Mus musculus Tmprss15, Enteropeptidase

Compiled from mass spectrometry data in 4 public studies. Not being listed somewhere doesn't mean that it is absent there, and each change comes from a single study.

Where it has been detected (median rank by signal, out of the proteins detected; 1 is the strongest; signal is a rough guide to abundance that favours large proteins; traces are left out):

* feces (microbial community with Mus musculus) — #200 of 750 (1 study)
* feces (Mus musculus with microbial community) — #100 of 170 (1 study)
* intestine — #3300 of 5300 (2 studies, 1700 to 4800)